FES, FES proto-oncogene, tyrosine kinase in Sus scrofa

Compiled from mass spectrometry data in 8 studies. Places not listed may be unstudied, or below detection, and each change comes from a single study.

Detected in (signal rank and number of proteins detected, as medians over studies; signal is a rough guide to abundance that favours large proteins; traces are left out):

airway leukocytes: #1400 of 2400 (1 study)
lung: #2000 of 4600 (1 study)
lung: #2400 of 6100 (1 study)
right atrium: #2500 of 5200 (1 study)
peripheral blood mononuclear cells: #1900 of 2800 (1 study)
lung lower lobe: #2100 of 3200 (1 study)
left atrium: #2900 of 5200 (1 study)
endometrium: #3100 of 5100 (1 study)
granulosa cells: #2800 of 4300 (1 study)
right ventricle: #3200 of 5000 (1 study)
left ventricle: #3300 of 5000 (1 study)